**5572265 (RNA helicase) in Aedes aegypti**

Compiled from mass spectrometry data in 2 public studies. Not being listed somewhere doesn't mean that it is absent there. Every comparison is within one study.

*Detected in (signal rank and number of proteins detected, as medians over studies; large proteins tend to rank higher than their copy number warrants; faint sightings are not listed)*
• Aag-2 cells (Aedes aegypti with Chikungunya virus)  rank 480 of 1300 (1 study)
• Aag-2 cells  rank 630 of 1400 (1 study)
• testis (Aedes aegypti with Wolbachia pipientis)  rank 1300 of 2400 (1 study)